# Homo sapiens CTNNAL1 (Alpha-catulin)

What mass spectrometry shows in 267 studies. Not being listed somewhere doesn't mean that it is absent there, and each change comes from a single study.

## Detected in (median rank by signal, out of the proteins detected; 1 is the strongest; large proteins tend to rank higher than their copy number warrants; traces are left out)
iPSC-derived retinal pigment epithelium; #1100 of 7600 (1 study)
retinal pigment epithelium; #1400 of 7100 (1 study)
MO3.13 cells; #780 of 1700 (2 studies, 770 to 800)
hCMEC/D3 cells; #1100 of 3200 (1 study)
D283 Med cells; #2000 of 9600 (1 study)
ARPE-19 cells; #2100 of 8300 (1 study)
KYSE-270 cells; #2200 of 8300 (1 study)
Caco-2 cells; #2000 of 6800 (3 studies, 830 to 3700)
anterior lens capsule; #1900 of 5500 (1 study)
myotubes; #2000 of 4800 (1 study)
HUVEC-CS cells; #2300 of 5900 (1 study)
granulosa cells; #2200 of 5200 (2 studies, 2000 to 2400)
glioblastoma cells; #2600 of 7200 (1 study)
SCaBER cells; #2300 of 5400 (1 study)
renal proximal tubular epithelial cells (Homo sapiens with BK polyomavirus); #2900 of 7500 (1 study)
HPAC cells; #2600 of 6100 (1 study)
renal proximal tubular epithelial cells; #2900 of 7500 (1 study)
U2OS cells; #2900 of 7500 (6 studies, 2000 to 5600)
giant cell tumor of bone cells; #2900 of 7000 (1 study)
HEK293 Flp-In cells; #3200 of 8400 (1 study)
nasal mucosa; #2200 of 4000 (1 study)
T-REx-293 cells; #3300 of 8900 (1 study)
osteosarcoma cells; #2900 of 7100 (1 study)
NCI-H1975 cells; #3100 of 7900 (1 study)
SK-MEL-147 cells; #3100 of 8000 (1 study)
RPE-1 cells; #2400 of 4600 (1 study)
HMC3 cells; #3200 of 8200 (1 study)
low-grade serous ovarian cancer cells; #2100 of 3400 (1 study)
LM2 cells; #3100 of 7400 (1 study)
NCI-H1568 cells; #3100 of 7200 (1 study)
prostate tumor orthograft (Homo sapiens with Mus musculus); #2100 of 3100 (1 study)
SaOS-2 cells; #3100 of 7000 (1 study)
HFFF2 cells (Homo sapiens with Human betaherpesvirus 5); #3100 of 6800 (1 study)
HT-1080 cells; #3500 of 8500 (2 studies, 2700 to 4200)
BLM cells; #3300 of 7700 (1 study)
1321N1 cells; #4000 of 11000 (1 study)
SK-MEL-28 cells; #4000 of 11000 (1 study)
NCI-H2030 cells; #3400 of 7900 (1 study)
HFFF-TERT fibroblasts (Homo sapiens with human cytomegalovirus); #2900 of 5800 (1 study)
H441 cells; #3400 of 7600 (1 study)
fibroblasts (Homo sapiens with human cytomegalovirus); #3200 of 6600 (1 study)
HepG2 cells; #3500 of 7900 (10 studies, middle half 2800 to 4800)
VCaP cells; #3300 of 7100 (1 study)
LPS141 cells; #3600 of 8200 (1 study)
SK-MEL-2 cells; #3600 of 8000 (1 study)
DAOY cells; #3400 of 7000 (1 study)
MIA PaCa-2 cells; #3300 of 6800 (5 studies, 2000 to 4700)
ERα-CALUX cells; #2800 of 4700 (1 study)
HEK293 cells; #3500 of 7100 (22 studies, middle half 2600 to 4200)
SW480 cells; #3800 of 8200 (4 studies, 3200 to 4600)
GSC456 glioblastoma stem cells; #3500 of 7000 (1 study)
bladder cancer cell lines; #2900 of 4900 (1 study)
brain microvascular endothelial cells; #3100 of 5300 (1 study)
GAMG cells; #3500 of 7000 (2 studies, 3200 to 3800)
HEK293T cells (Homo sapiens with Severe acute respiratory syndrome coronavirus 2); #3100 of 5200 (1 study)
SUM159PT cells; #3600 of 7200 (1 study)
DKFZ-BT66 cells; #3200 of 5700 (1 study)
JHOC-5 cells; #3600 of 6900 (2 studies, 3500 to 3700)
K029A cells; #3400 of 6300 (1 study)
Huh7 cells (Homo sapiens with MERS coronavirus); #3600 of 6900 (1 study)
osteoblasts; #3700 of 7100 (1 study)
MDA-MB-231 cells; #3600 of 6600 (11 studies, middle half 2800 to 4200)
U251 cells; #3200 of 5400 (1 study)
exocrine pancreas; #3600 of 6700 (1 study)
adrenal gland; #3500 of 6300 (3 studies, 1900 to 3900)
induced hepatocytes; #3400 of 5900 (1 study)
thoracic aorta; #3600 of 6800 (1 study)
OVCAR-8 cells; #3600 of 6600 (1 study)
K562 cells; #3900 of 7700 (3 studies, 680 to 4600)
fibroblasts (Homo sapiens with Human betaherpesvirus 5); #3700 of 6900 (1 study)
Caco-2 cells (Homo sapiens with Severe acute respiratory syndrome coronavirus 2); #3900 of 7400 (1 study)
kidney cortex; #3600 of 6200 (1 study)
SW1463 cells; #4300 of 8600 (1 study)
DKFZ-BT40 cells; #3400 of 5600 (1 study)
cancer cell lines; #3800 of 6900 (2 studies, 3200 to 4500)
cultured cancer cells; #4200 of 8300 (1 study)
A431 cells; #4100 of 8000 (2 studies, 4100 to 4200)
pancreatic islets; #3500 of 5800 (2 studies, 2600 to 4500)
cervical squamous cell carcinoma cells; #3700 of 6300 (1 study)
embryonic stem cells; #4200 of 8100 (4 studies, 3600 to 4800)
urothelial cells (Homo sapiens with BK polyomavirus); #4100 of 7500 (1 study)
cultured adipocytes; #3700 of 6000 (1 study)
N/TERT-1 keratinocytes; #3900 of 6900 (1 study)
HAP1 cells; #4100 of 7200 (7 studies, 3200 to 4800)
HEK293T cells; #4100 of 7300 (15 studies, middle half 3300 to 4200)
dermal microvascular endothelial cells; #3900 of 6700 (2 studies, 3500 to 4300)
iPSC-derived cardiomyocytes; #4400 of 8600 (2 studies, 3400 to 5500)
bone marrow mesenchymal stem cells; #4000 of 7100 (1 study)
NCI-H660 cells; #4700 of 9500 (1 study)
foreskin fibroblasts; #4600 of 9000 (1 study)
fibroblasts; #4100 of 7000 (2 studies, 3700 to 4400)
prostate cancer organoids; #4100 of 7100 (1 study)
HT-29 cells; #4200 of 7500 (1 study)
cardiac organoids; #4000 of 6600 (1 study)
Ishikawa cells; #4100 of 6800 (1 study)
HFFF-TERT fibroblasts (Homo sapiens with Human betaherpesvirus 5); #4100 of 7000 (2 studies, 4000 to 4200)
SKOV3-IP1 cells; #3900 of 6300 (1 study)
urothelial cells; #4300 of 7500 (1 study)
HFFF2 cells; #4000 of 6700 (1 study)
Huh7 cells (Homo sapiens with SARS coronavirus); #4000 of 6500 (1 study)
HCT116 cells; #4400 of 7800 (9 studies, middle half 3900 to 4600)
BT-549 cells; #4300 of 7200 (2 studies, 3700 to 4800)
DU145 cells; #4000 of 6200 (2 studies, 3900 to 4000)
intestinal epithelial cell monolayers; #3800 of 5500 (1 study)
Huh7 cells; #4500 of 7900 (6 studies, 3100 to 5300)
SU.86.86 cells; #4600 of 7900 (1 study)
DLD-1 cells; #4600 of 8100 (2 studies, 3900 to 5300)
fibroblasts (Homo sapiens with Murine respirovirus); #4400 of 7300 (1 study)
PEO1 cells; #4100 of 6300 (1 study)
stem cell-derived cerebral organoids; #3800 of 5600 (1 study)
A549 cells; #4500 of 7600 (2 studies, 4400 to 4600)
embryoid bodies; #5100 of 9500 (1 study)
HaCaT cells; #4800 of 8400 (3 studies, 3900 to 6000)
MRC-5 cells (Homo sapiens with Simian adenovirus Y25 with Severe acute respiratory syndrome coronavirus 2); #4000 of 5900 (1 study)
valve interstitial cells; #4600 of 7600 (1 study)
kidney tubular epithelial cells; #5000 of 9200 (1 study)
MRC-5 cells; #4100 of 5900 (1 study)
MCF7 cells; #4500 of 7200 (4 studies, 3500 to 5700)
T47D cells; #4100 of 5900 (1 study)
QBI-293 cells; #4400 of 7000 (1 study)
induced pluripotent stem cells; #4700 of 7800 (8 studies, middle half 4000 to 4900)
U-87 MG cells; #4800 of 7900 (2 studies, 4600 to 4900)
mesangial cells; #4400 of 6800 (1 study)
iPSC-derived astrocytes (Homo sapiens with JC polyomavirus); #4700 of 7600 (1 study)
OVCAR-3 cells; #5000 of 8700 (2 studies, 4700 to 5300)
PC-3 cells; #4700 of 7700 (2 studies, 3900 to 5500)
SH-SY5Y cells; #5200 of 9400 (5 studies, 1600 to 6200)
PANC-1 cells; #4800 of 7800 (3 studies, 3900 to 4900)
hESC-derived organoids; #4600 of 7200 (1 study)
prostate cancer cells; #5000 of 8400 (2 studies, 4700 to 5300)
Huh7 cells (Homo sapiens with Severe acute respiratory syndrome coronavirus 2); #4800 of 7600 (1 study)
LNCaP cells; #5200 of 8800 (1 study)
MelJuSo cells; #4500 of 6700 (1 study)
Flp-In T-REx 293 cells; #5100 of 8300 (1 study)
placenta barrier model; #4700 of 7000 (1 study)
hepatic stellate cells; #4500 of 6400 (1 study)
22Rv1 cells; #4800 of 7300 (1 study)
RKO cells; #4700 of 7000 (3 studies, 3300 to 5200)
SNU-423 cells; #4500 of 6600 (1 study)
OV81.2 cells; #4800 of 7200 (1 study)
IMR-90 cells; #4900 of 7500 (1 study)
SW620 cells; #5100 of 7900 (1 study)
Flp-In 293 cells; #5000 of 7700 (1 study)
OECM-1 cells; #4700 of 6700 (1 study)
BT-20 cells; #5100 of 8100 (1 study)
melanoma cells; #4900 of 7400 (1 study)
kidney tubulointerstitium; #4700 of 6800 (1 study)
293T cells; #5000 of 7600 (1 study)
COR-L24 cells; #5400 of 8500 (1 study)
293T cells (Homo sapiens with Severe acute respiratory syndrome coronavirus 2); #5100 of 7600 (1 study)
MM.1S cells; #5500 of 8300 (1 study)
SEM cells; #5400 of 8100 (1 study)
NALM-6 cells; #5500 of 8100 (1 study)
cerebral organoids; #5400 of 7800 (1 study)
TT cells; #5500 of 8100 (1 study)
PSN1 cells; #5700 of 8900 (1 study)
LS1034 cells; #5400 of 7900 (1 study)
LS180 cells; #6400 of 11000 (1 study)
HUVEC; #5800 of 8500 (3 studies, 3700 to 6100)
lentoid bodies; #6100 of 8700 (1 study)

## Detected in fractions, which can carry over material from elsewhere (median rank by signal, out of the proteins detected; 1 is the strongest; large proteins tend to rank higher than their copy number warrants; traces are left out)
retinal pigment epithelium, mitochondria-enriched fraction; #500 of 4100 (1 study)
HEK293T cells, extracellular vesicles; #1100 of 4200 (1 study)
Huh7 cells, cytoplasm; #1600 of 5700 (1 study)
glioblastoma cells, mitochondria-associated membranes; #2000 of 7500 (1 study)

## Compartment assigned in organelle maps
mitochondrion (UniProt gives cytoplasm and cytoskeleton); NCI-H1568 cells, NCI-H2009 cells
mitochondrial matrix (UniProt gives cytoplasm and cytoskeleton); NCI-H322 cells
plasma membrane; HEK293 cells

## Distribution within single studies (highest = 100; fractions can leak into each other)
central nervous system cancer cell lines 100, liver cancer cell lines 93, pleura cancer cell lines 88, prostate cancer cell lines 79, down to haematopoietic and lymphoid cancer cell lines 34
BT-549 cells 100, HCC1954 cells 75, LCC2 cells 57, HCC1937 cells 56, down to SK-BR-3 cells 23
MDA-MB-157 cells 100, HCC1143 cells 51, T47D cells 46, BT-20 cells 45, down to HCC1419 cells 27
BT-549 cells 100, MDA-MB-231 cells 98, HCC2157 cells 61, SUM185PE cells 59, down to MDA-MB-468 cells 27
697 cells 100, MHH-CALL-3 cells 74, RCH-ACV cells 64, REH cells 61, down to BE-13 cells 17
KYSE-270 cells 100, SU.86.86 cells 20, COR-L24 cells 15, TT cells 14
HEK293T cells 100, CAL-33 cells 59, Jurkat cells 21, SK-N-AS cells 20
NCI-H1975 cells 100, SK-MEL-147 cells 96, NCI-H2030 cells 83, BLM cells 82, down to Jurkat cells 14
HPAC cells 100, PANC-1 cells 37, Panc 10.05 cells 34, MIA PaCa-2 cells 32, down to AsPC-1 cells 4
U2OS cells 100, GAMG cells 42, HEK293 cells 41, HepG2 cells 21, down to Jurkat cells 1
K562 cells 100, MOLM-16 cells 92, NOMO-1 cells 46

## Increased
thalidomide-degrader-resistant vs parental [human A1847 ovarian cancer cells]: 1.9x (n=4)
MG132 vs DMSO in complete medium [human HEK293T cells]: 3.1x (n=4)
MG132 vs DMSO in cysteine-free medium [human HEK293T cells]: 2.2x (n=4)
MG132 (from 2 h after infection) vs no MG132, in vaccinia virus infection at 12 h [human HFFF-TERT fibroblasts]: 2.2x (n=3)
8 uM Bortezomib (4 h) vs untreated, proliferative cells [human IMR90 lung fibroblasts]: 1.6x (n=4)
8 uM Bortezomib (4 h) vs untreated, senescent cells [human IMR90 lung fibroblasts]: 1.7x (n=4)
iPSC 201B7 vs parental dermal fibroblasts [human induced pluripotent stem cells 201B7 vs human dermal fibroblasts HDF1388 in culture]: 2.8x (n=3)
day 60 vs day 5 of maturation, cTnC D65A mutant [human iPSC-derived cardiomyocytes]: 2.3x (n=3)
erdafitinib-resistant vs parental [human JMSU1 bladder cancer cells]: 1.8x (n=3)
pitavastatin plus GGPP vs pitavastatin alone, in BRAF-inhibitor resistant cells [human K029A melanoma cells]: 1.7x (n=3)
large cell neuroendocrine carcinoma vs adenocarcinoma [early-stage non-small cell lung cancer tumours]: 1.6x (n=10)
3 nM carfilzomib (16 h) vs DMSO [human OPM2 multiple myeloma cells]: 1.5x (n=3)
CPSF6 knockdown vs non-silencing control, both at 37 °C [human U-2 OS osteosarcoma cells]: quantified only in CPSF6 KD 37 °C (n=4)
32 °C vs 37 °C in non-silencing control cells [human U-2 OS osteosarcoma cells]: quantified only in control 32 °C (n=4)
H2O2 (60 min) vs untreated [chromatin fraction of human U2OS cells]: 2.4x (n=4)

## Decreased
6 Gy irradiation (48 h) vs untreated, in PBRM1 knockout cells [human 1BR3-hTERT immortalized fibroblasts]: 2.5x (n=2)
riboflavin-deficient vs 1 µM riboflavin medium, 144 h [human A375 melanoma cells]: quantified only in riboflavin 144 h (n=5)
gefitinib (24 h) vs untreated, both with control siRNA [human A431 epidermoid carcinoma cells]: 1.3x (n=3)
gefitinib (48 h) vs untreated, both with control siRNA [human A431 epidermoid carcinoma cells]: 1.6x (n=3)
gefitinib (48 h) vs untreated, both with BCL6 siRNA [human A431 epidermoid carcinoma cells]: 1.6x (n=3)
LPS (24 h) vs untreated [differentiated polarized monolayers of human ARPE-19 cells]: 1.5x (n=3)
cortical organoids (IDMA medium) vs undifferentiated iPSCs [10-week cortical organoids differentiated from human induced pluripotent stem cells vs human induced pluripotent stem cells (UCLiOO017-A-1 line)]: quantified only in iPSC (n=3)
Torin vs DMSO [cultured human cells (FamC set)]: 1.4x (n=4)
Torin vs DMSO [cultured human cells (FamB set)]: 1.4x (n=4)
embryoid body differentiation vs undifferentiated stem cells [embryoid bodies differentiated from human HS980 embryonic stem cells vs human HS980 embryonic stem cells]: 1.4x (n=3)
STIL vs FOXJ1-negative epithelium [laser-microdissected epithelial cells from human fallopian tube lesions and high-grade serous carcinoma]: 2.1x (n=8)
CB039 (24 h) vs DMSO [human HCT-116 colon cancer cells]: 1.9x (n=4)
HA-tagged Orf9b expression vs mock, in TOM70 knockdown cells [human HEK293 cells grown on galactose medium]: quantified only in KD mock (n=4)
BI03058451 (1 µM, 24 h) vs DMSO [human HEK293 cells]: 1.7x (n=3)
cycloheximide (100 µg/ml, 24 h) vs DMSO [human HEK293 cells]: 1.5x (n=3)
CC-885 (1 µM, 24 h) vs DMSO [human HEK293 cells]: 1.6x (n=3)
hypoxia (1% O2, 1 week) vs normoxia (21% O2) [human HEK293 wild-type cells]: 1.6x (n=3)
serum-free substitute vs fetal bovine serum at seeding, 3 weeks culture [3D spheroids of primary human hepatocytes]: 2x (n=4)
diclofenac plus interleukin-6 vs interleukin-6 alone [human HepG2 hepatoma cells]: 1.7x (n=3)
Torin2 (24 h) vs DMSO [human HMC3 microglial cells]: 1.7x (n=3)
RSL3 vs vehicle (DMSO) [human HT-1080 fibrosarcoma cells]: 1.3x (n=3)
PHD2 and GSTP1 double knockout vs control [human HT29 colorectal cancer cells]: 1.9x (n=3)
MERS-CoV infection (24 h) vs mock [human Huh7 hepatoma cells]: 1.3x (n=3)
Zika virus infection vs mock, in empty-vector control cells [human Huh7.5 hepatoma cells transduced with lentivirus]: 4x (n=4)
dengue virus 2 infection vs mock, in empty-vector control cells [human Huh7.5 hepatoma cells transduced with lentivirus]: 2.6x (n=5)
replicative senescent vs proliferative [total lysate of human IMR90 lung fibroblasts]: 1.7x (n=4)
serum starvation (0.01% FBS, 1 day) vs complete medium [proliferative early-passage human IMR90 lung fibroblasts]: 1.5x (n=3)
hydrogen peroxide (2 h, lysed 24 h later) vs untreated [proliferative early-passage human IMR90 lung fibroblasts]: 1.8x (n=3)
day 4 vs day 0 of neuronal differentiation [H9 human embryonic stem cells differentiating into induced neurons by NGN2 induction]: 2.2x (n=2)
day 6 vs day 0 of neuronal differentiation [H9 human embryonic stem cells differentiating into induced neurons by NGN2 induction]: 2.5x (n=2)
day 8 vs day 0 of neuronal differentiation [H9 human embryonic stem cells differentiating into induced neurons by NGN2 induction]: 3.7x (n=2)
day 10 vs day 0 of neuronal differentiation [H9 human embryonic stem cells differentiating into induced neurons by NGN2 induction]: 5.4x (n=2)
day 12 vs day 0 of neuronal differentiation [H9 human embryonic stem cells differentiating into induced neurons by NGN2 induction]: 5.9x (n=2)
day 7 of neuronal induction vs undifferentiated iPSCs [human iPSC-derived cells carrying doxycycline-inducible NGN2, cultured feeder-free]: quantified only in iPSC (n=3)
day 14 of neuronal induction vs undifferentiated iPSCs [human iPSC-derived cells carrying doxycycline-inducible NGN2, cultured feeder-free]: 4.9x (n=3)
day 17 of differentiation vs day 0 [human induced pluripotent stem cells differentiated into keratinocytes in culture]: 2.6x (n=5)
IFNγ plus LPS vs IL-4 (48 h) [macrophages differentiated from human induced pluripotent stem cells]: quantified only in M2 IL-4 (n=3)
day 5 vs day 0 of doxycycline-induced NGN3 differentiation [human NGN3-inducible iPSC-derived neurons (NGN3m line) differentiated in culture]: quantified only in Day 0 (n=3)
day 4 of differentiation vs day 0 iPSCs [human Ff-I01 iPSCs differentiated into hepatocyte-like cells in 2D culture]: 2.3x (n=2)
day 7 of differentiation vs day 0 iPSCs [human Ff-I01 iPSCs differentiated into hepatocyte-like cells in 2D culture]: 1.4x (n=3)
pitavastatin (24 h) vs DMSO, in BRAF-inhibitor resistant cells [human K029A melanoma cells]: 1.6x (n=3)
pitavastatin (24 h) vs DMSO, in LacZ-expressing cells [chronically BRAF-inhibitor adapted human K029A melanoma cells]: 1.4x (n=3)
HOTAIRM1 shRNA knockdown vs non-target shRNA [human LN-229 glioblastoma cells stably expressing shRNA]: 2x (n=4)
compound T (48 h) vs DMSO [human LNCaP cells]: 2.5x (n=3)
CD44 siRNA knockdown vs control [human MDA-MB-231 breast cancer cells]: 1.4x (n=3)
palbociclib (7 days) vs DMSO, in serum-containing medium [human MDA-MB-231 breast cancer cells]: 1.3x (n=2)
palbociclib (24 h) vs DMSO [human MM.1S multiple myeloma cells]: 1.9x (n=2)
YKL-06-102 (24 h) vs DMSO [human MM.1S multiple myeloma cells]: 1.7x (n=2)
IGF1 supplementation vs none, day 3 of differentiation [primary human myotubes differentiated in culture from skeletal muscle myoblasts in serum-free medium]: 2x (n=4)
IGF1 supplementation vs none, day 5 of differentiation [primary human myotubes differentiated in culture from skeletal muscle myoblasts in serum-free medium]: 2.4x (n=4)
IGF1 supplementation vs none, day 7 of differentiation [primary human myotubes differentiated in culture from skeletal muscle myoblasts in serum-free medium]: 2.3x (n=4)
IGF1 supplementation vs none, day 8 of differentiation [primary human myotubes differentiated in culture from skeletal muscle myoblasts in serum-free medium]: 2.4x (n=4); this study has 2 more such comparisons
IFN-γ (24 h) vs no IFN-γ, both with negative control siRNA [human NCI-H1944 lung adenocarcinoma cells]: 1.5x (n=3)
IFN-γ (48 h) vs no IFN-γ, both with negative control siRNA [human NCI-H1944 lung adenocarcinoma cells]: 1.4x (n=3)
IFN-γ (24 h) vs no IFN-γ, both with PTP4A1 siRNA [human NCI-H1944 lung adenocarcinoma cells]: 1.7x (n=3)
IFN-γ (48 h) vs no IFN-γ, both with PTP4A1 siRNA [human NCI-H1944 lung adenocarcinoma cells]: 1.6x (n=3)
doxycycline-induced CDS2 knockout vs DMSO vehicle [human OMM2.5 uveal melanoma cells expressing Cas9 with a doxycycline-inducible CDS2 sgRNA]: 1.6x (n=3)
RMC-7977 (24 h) vs DMSO [human PANC-1 pancreatic cancer cells]: 1.6x (n=3)
compound T (48 h) vs DMSO [human PC3 cells]: 3x (n=3)
diclofenac (6 h) vs untreated [primary human hepatocytes in culture]: 1.8x (n=3)
signet ring carcinoma cells vs non-cancerous epithelial cells [laser-microdissected cells from formalin-fixed prostate tissue of a patient with signet ring cell carcinoma]: 4x (n=3)
day 3 vs day 0 of neuronal induction, 2D culture [human ReNcell neural stem cells differentiated into neurons]: 1.5x (n=2)
48 h after enzymatic dissociation vs undissociated monolayer [human induced pluripotent stem cell-derived retinal pigment epithelium monolayers]: 1.7x (n=3)
hypoxia vs normoxia, both at pH 7.4 [human SW1222 colorectal cancer cells]: 1.7x (n=3)
hypoxia vs normoxia, both at pH 6.4 [human SW1222 colorectal cancer cells]: 2.6x (n=3)
acidic pH 6.4 vs pH 7.4, both in hypoxia [human SW1222 colorectal cancer cells]: 1.8x (n=3)
SW620 vs SW480 cells [human SW620 colorectal adenocarcinoma cells vs human SW480 colorectal adenocarcinoma cells]: 1.4x (n=3)
Pladienolide B (1.5 nM, 48 h) vs untreated [human SW620 colorectal adenocarcinoma cells]: 1.5x (n=3)
laminar shear stress vs static [human umbilical vein endothelial cells (HUVEC) cultured under flow or static conditions]: 2.4x (n=4)
reconditioning with whole blood vs decellularized [tissue-engineered human veins]: 1.7x (n=15)
etoposide-resistant WERI-ETOR vs parental WERI-RB1 [human WERI-RB1 retinoblastoma cells]: quantified only in WERI-RB1 (n=5)

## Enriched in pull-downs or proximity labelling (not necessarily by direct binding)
StcE E447D pull-down vs unenriched lysate [StcE E447D mucin pull-downs from human Capan-2 pancreatic cancer cell lysate vs human Capan-2 pancreatic cancer cell lysate]: 18x (n=3)
Kir2.1 wild-type BioID vs transmembrane control BioID [BirA*-FLAG bait BioID streptavidin pull-downs from human Flp-In T-REx 293 cells]: quantified only in Kir2.1 WT (n=3)
EPHB6-BirA*-FLAG pull-down vs YFP-BirA*-FLAG control [streptavidin pull-downs from human Flp-In T-REx HEK293 cells expressing BirA* fusion proteins, treated with tetracycline and biotin]: 6.9x (n=3)
LYN-miniTurbo pull-down vs GFP-miniTurbo, both DMSO [streptavidin pull-downs of miniTurbo proximity labelling in human Flp-In T-REx 293 cells]: 3.1x (n=3)
PSMA4-BirA* pull-down vs BirA* alone [streptavidin pull-downs from human HEK293T (Flp-In T-REx 293) cells with tetracycline-induced expression of the biotin ligase BirA*, grown with biotin]: 2.6x (n=4)
PSMC2-BirA* pull-down vs BirA* alone [streptavidin pull-downs from human HEK293T (Flp-In T-REx 293) cells with tetracycline-induced expression of the biotin ligase BirA*, grown with biotin]: 4.1x (n=4)

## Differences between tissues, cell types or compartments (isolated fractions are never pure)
foreskin fibroblasts vs H9 embryonic stem cells [Homo sapiens]: 1.5x lower (n=3)
foreskin fibroblasts vs HS980 embryonic stem cells [Homo sapiens]: 1.5x lower (n=3)
nuclear vs cytoplasmic fraction, mock-infected [Homo sapiens foreskin fibroblasts]: 3.7x higher (n=3)
nuclear fraction vs cytoplasmic fraction [Homo sapiens HEK293F cells]: 2.2x higher (n=4)

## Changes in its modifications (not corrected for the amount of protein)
S374 phosphorylation (Q9UBT7): 10% serum (10 min) vs untreated [human BT-474 cells]: 1.7x lower (n=4)
S374 phosphorylation (Q9UBT7): 10% serum (10 min) vs untreated [human cardiac myocytes (HCM) in culture]: 2.8x lower (n=4)
S374 phosphorylation (Q9UBT7): 10% serum (10 min) vs untreated [human DLD-1 cells]: 1.7x lower (n=4)
S374 phosphorylation (Q9UBT7): tamoxifen-resistant (TAMR) vs parental, both serum-starved and unstimulated [human MCF7 breast cancer cells]: 4.5x higher (n=3)
S374 phosphorylation (Q9UBT7): 10% serum (10 min) vs untreated [human ML-1 cells]: 2.9x lower (n=4)
S538 phosphorylation (Q9UBT7): 30 min anti-IgM stimulation vs unstimulated, both with DMSO solvent [human BL-2 Burkitt lymphoma cells]: 2.1x lower (n=2)
S538 phosphorylation (Q9UBT7): Prostetin (250 nM, 1 h) vs DMSO, both stimulated with bFGF [human D425 medulloblastoma cells]: 3x lower (n=3)
S538 phosphorylation (Q9UBT7): MRTX1257 (24 h) vs DMSO [human NCI-H358 lung cancer cells]: 1.6x lower (n=4)